Title: Enpp3 Ectonucleotide pyrophosphatase/phosphodiesterase family member 3 in Mus musculus

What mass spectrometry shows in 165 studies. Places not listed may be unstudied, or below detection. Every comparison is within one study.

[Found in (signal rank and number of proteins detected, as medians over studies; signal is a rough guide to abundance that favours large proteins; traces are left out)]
- feces (microbial community with Mus musculus)  rank 54 of 500 (4 studies, 12 to 85)
- feces (Mus musculus with microbial community)  rank 61 of 170 (1 study)
- jejunum  rank 480 of 5400 (3 studies, 170 to 1500)
- feces  rank 160 of 560 (2 studies, 58 to 260)
- intestine  rank 750 of 6000 (4 studies, 280 to 1200)
- urine  rank 380 of 1300 (2 studies, 320 to 440)
- tear fluid  rank 410 of 1300 (2 studies, 280 to 540)
- cecal contents (microbial community with Mus musculus)  rank 530 of 1800 (1 study)
- Neuro-2a cells  rank 1000 of 5200 (4 studies, 220 to 2000)
- lacrimal gland  rank 550 of 1500 (1 study)
- gastruloids  rank 1100 of 5000 (1 study)
- kidney  rank 1200 of 5100 (24 studies, middle half 800 to 1600)
- saliva  rank 1100 of 2700 (1 study)
- aorta  rank 1500 of 4400 (3 studies, 1300 to 2900)
- skin fibroblasts  rank 1700 of 5400 (1 study)
- small intestine  rank 1400 of 3800 (2 studies, 240 to 2600)
- kidney tubules  rank 1800 of 6100 (2 studies, 1800 to 1900)
- NSC-34 cells  rank 1900 of 6300 (1 study)
- neural stem cells  rank 1400 of 3100 (1 study)
- fetal liver HSPCs  rank 1500 of 3800 (1 study)
- thoracic aorta  rank 2400 of 7900 (1 study)
- tenocytes  rank 2200 of 6200 (1 study)
- superior mesenteric artery  rank 1400 of 2400 (1 study)
- muscle  rank 1700 of 3500 (1 study)
- fibroblasts  rank 2600 of 7900 (1 study)
- submandibular gland  rank 1900 of 3900 (1 study)
- embryonic stem cells  rank 2200 of 4900 (14 studies, middle half 1600 to 3100)
- sublingual gland  rank 1900 of 3900 (1 study)
- skeletal muscle  rank 2400 of 5600 (4 studies, 1700 to 5300)
- liver  rank 2600 of 5700 (42 studies, middle half 2300 to 3300)
- glomerulus  rank 2200 of 4200 (3 studies, 1400 to 2300)
- visceral adipose tissue  rank 3300 of 8700 (1 study)
- morula  rank 2000 of 3300 (1 study)
- diaphragm  rank 2800 of 6100 (1 study)
- hepatocytes  rank 3000 of 6600 (3 studies, 660 to 3200)
- tendon  rank 2200 of 3600 (1 study)
- adipose tissue  rank 3100 of 6500 (1 study)
- cecum  rank 2500 of 4200 (1 study)
- CGR8 cells  rank 3000 of 6000 (1 study)
- stomach  rank 3600 of 8000 (2 studies)
- epididymal white adipose tissue  rank 3400 of 6700 (2 studies, 3200 to 3600)
- ovary  rank 3500 of 6900 (2 studies, 3400 to 3700)
- paw skin  rank 3500 of 6900 (2 studies, 3400 to 3600)
- subcutaneous adipose tissue  rank 4000 of 8700 (1 study)
- gonadal adipose tissue  rank 3500 of 6400 (1 study)
- pluripotent stem cells  rank 3800 of 7000 (1 study)
- heart  rank 3400 of 5400 (8 studies, middle half 2900 to 3900)
- heart left ventricle  rank 3400 of 5100 (2 studies, 3200 to 3500)
- skin  rank 3500 of 5400 (2 studies, 1700 to 5300)
- MIN6 cells  rank 4300 of 8300 (1 study)
- colon  rank 3900 of 6600 (2 studies, 1100 to 6600)
- subcutaneous white adipose tissue  rank 3800 of 6100 (3 studies, 3500 to 3900)
- lung  rank 4300 of 7300 (6 studies, 2400 to 6200)
- left atrium  rank 3800 of 5500 (1 study)
- sciatic nerve  rank 4300 of 7000 (3 studies, 4300 to 4500)
- distal colon  rank 4000 of 6000 (1 study)
- gonadal white adipocytes  rank 4600 of 7600 (1 study)
- brown adipose tissue  rank 4900 of 7900 (1 study)
- N9 microglia  rank 4400 of 6300 (1 study)
- brain  rank 5100 of 7800 (3 studies, 3700 to 5400)
- kidney glomerulus  rank 5500 of 8800 (1 study)
- glomeruli  rank 6600 of 9700 (1 study)

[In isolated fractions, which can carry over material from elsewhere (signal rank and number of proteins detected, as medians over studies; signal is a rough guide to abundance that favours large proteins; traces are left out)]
- feces, extracellular proteins (Mus musculus with microbial community)  rank 31 of 370 (1 study)
- kidney, integral membranes  rank 170 of 1700 (1 study)
- intestine, integral membranes  rank 210 of 1900 (1 study)
- kidney, extracted fraction  rank 360 of 2300 (1 study)
- embryonic stem cells, cell surface  rank 240 of 1000 (1 study)
- embryonic stem cells, nucleus  rank 1700 of 6700 (1 study)

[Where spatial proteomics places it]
- plasma membrane  liver, E14TG2a cells

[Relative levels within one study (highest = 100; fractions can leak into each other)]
- kidney 100, liver 50, brain 24
- kidney 100
- kidney 100, liver 45, brain 21
- kidney 100, subcutaneous white adipose tissue 34, gonadal adipose tissue 33, large intestine 7

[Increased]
- mouse oocytes and preimplantation embryos | 8-cell embryo vs 4-cell embryo | 2.3x (n=3)
- mouse C2C12 myoblast cells | Psme3 siRNA vs control luciferase siRNA | 2.3x (n=2)
- C2C12 mouse myoblast cells | Zbed6 knockout vs wild type | 1.9x
- mouse E14Tg2a embryonic stem cells | serum/LIF steady state vs 2iL ground state | quantified only in SL steady state (n=3)
- mouse E14Tg2a embryonic stem cells | epiblast-like stem cells (72 h) vs 2iL ground state | quantified only in EpiLSC (n=3)
- mouse E14Tg2a embryonic stem cells | 2iL to serum/LIF for 1 day vs 2iL | quantified only in SL day 1 (n=3)
- mouse E14Tg2a embryonic stem cells | 2iL to serum/LIF for 3 days vs 2iL | quantified only in SL day 3 (n=3)
- mouse E14Tg2a embryonic stem cells | 2iL to serum/LIF for 7 days vs 2iL | quantified only in SL day 7 (n=3)
- female 1.8 XX mouse embryonic stem cells | XO vs XX wild type | 3.9x (n=6)
- female 1.8 XX mouse embryonic stem cells | Klhl13 and Dusp9 heterozygous deletion vs XX wild type | 2.8x (n=6)
- mouse E14 embryonic stem cells | mTOR inhibitor (24 h) vs untreated | 1.9x (n=3)
- mouse E14 embryonic stem cells | mTOR inhibitor (48 h) vs untreated | 2.4x (n=3)
- mouse CCE embryonic stem cells | catalytic-mutant LSD1 (A540E/K662A) rescue vs Lsd1 knockout | 1.5x (n=4)
- epiblast-like cells differentiated for 48 h from mouse J1 embryonic stem cells vs naive mouse J1 embryonic stem cells cultured in 2i/LIF | epiblast-like cells (48 h differentiation) vs naive embryonic stem cells, both wild type | 3.5x (n=3)
- mouse embryonic stem cell-derived gastruloids | 48 h vs 0 h | 2.5x (n=3)
- mini-gut organoids grown from mouse Lgr5+ intestinal stem cells in Matrigel | differentiated enterocyte-like state (Wnt inhibition with IWP-2) vs crypt-like state (Wnt stimulation with CHIR99021) | quantified only in differentiated (n=3)
- mini-gut organoids grown in Matrigel from mouse Lgr5+ intestinal stem cells | differentiated (Wnt inhibition, IWP-2) vs crypt-like (Wnt stimulation, CHIR99021) | quantified only in Differentiated (n=3)
- kidney of C57BL/6J mice | 4 weeks vs 1 week of age | 4.1x (n=10)
- mitochondria isolated from liver of adult C3H/HeJ mice | DEN-induced tumor vs nontumor tissue of DEN-treated mice | 1.7x (n=9)
- livers of adult female mice after 24 h fasting | hepatocyte Tsc1 knockout with RagA GTP vs wild type | 1.3x (n=4)
- peptidisc membrane protein library from liver of mice | high-fat diet with ethanol in drinking water vs untreated | 6.1x (n=3)
- liver of adult male CD2F1 mice | C26 tumour-bearing cachexia vs PBS control, both vehicle-treated | 1.8x (n=4)
- liver of mice | long-acting glucagon analogue vs vehicle, chow diet | 2x (n=4)
- primary hepatocytes isolated from liver of adult male C57BL/6NTac mice and 2D-cultured vs liver of adult male C57BL/6NTac mice | 24 h 2D culture of primary hepatocytes vs whole liver | 1.9x (n=8)
- small intestinal crypts of young mice | dietary restriction vs ad libitum feeding | 1.9x (n=4)

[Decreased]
- 46C mouse embryonic stem cells | 2i + LIF medium vs serum + LIF medium | 7.8x (n=2)
- mouse embryonic stem cell-derived gastruloids | 96 h vs 0 h | 1.6x (n=3)
- mouse embryonic stem cell-derived gastruloids | 120 h vs 0 h | 2.7x (n=3)
- medium conditioned for 24 h by gonadal white adipose tissue adipocytes from high-fat-diet-fed mice | medium from Atg7 knockout adipocytes vs medium from wild type adipocytes, both on high-fat diet | 2.1x (n=4)
- RNA-crosslinked protein interface fraction (OOPS) of mouse iKras pancreatic ductal adenocarcinoma cells | Kras G12D induction (doxycycline 24 h) vs uninduced | 2.6x (n=6)
- kidney of mice with hepatocyte-specific Uox deletion and control mice | liver-specific Uox knockout vs control | 1.8x (n=6)
- liver of mice | Coasy ASO vs control ASO, both on CDAHFD | 1.8x (n=6)
- liver of C57BL/6J mice | 4 weeks vs 1 week of age | 1.7x (n=10)
- liver of mice | liver-specific Lonp1 knockout vs wild type | 3x (n=3)
- quiescent primary lung fibroblasts from mice, grown to confluence in culture | 450 mOsm/l medium vs 350 mOsm/l control, both at 37 °C | 1.6x (n=2)
- mouse MIN6 pancreatic beta-cells | Tmed6 knockdown vs control | 1.5x (n=4)
- sciatic nerve of 12-week-old female mice | spared nerve injury vs sham surgery, 7 days after | 1.7x (n=6)
- subcutaneous white adipose tissue of adult male C57BL/6 mice | high-fat diet in low responders vs control diet | 1.8x (n=5)
- tears of adult female mice | corneal abrasion (18 h) vs basal, in Pax6+/+ mice | 1.7x (n=5)
- tears of adult male mice | corneal abrasion (18 h) vs basal, in Pax6+/- mutant mice | 1.7x (n=5)

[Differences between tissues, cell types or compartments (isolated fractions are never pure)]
- Mus musculus | distal vs proximal colon epithelium | 1.8x higher (n=4)
- FACS-sorted cells from mouse embryonic stem cell-derived gastruloids | BFP-positive vs reporter-negative cells | 15x higher (n=3)
- Mus musculus | kidney vs brain | 4.2x higher (n=2)
- Mus musculus | kidney vs brain | 4.7x higher (n=2)
- Mus musculus nuclear extract | kidney vs liver, ZT4 | quantified only in Kidney ZT4 (n=3)
- Mus musculus nuclear extract | kidney vs liver, ZT10 | quantified only in Kidney ZT10 (n=3)
- Mus musculus | liver vs brain | 2.1x higher (n=2)
- Mus musculus | lung vs kidney | quantified only in kidney (n=3)

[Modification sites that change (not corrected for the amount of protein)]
- Y217 phosphorylation (Q6DYE8): mouse 3T3-L1 adipocytes differentiated in culture | dexamethasone vs untreated, both unstimulated | 1.7x lower (n=4)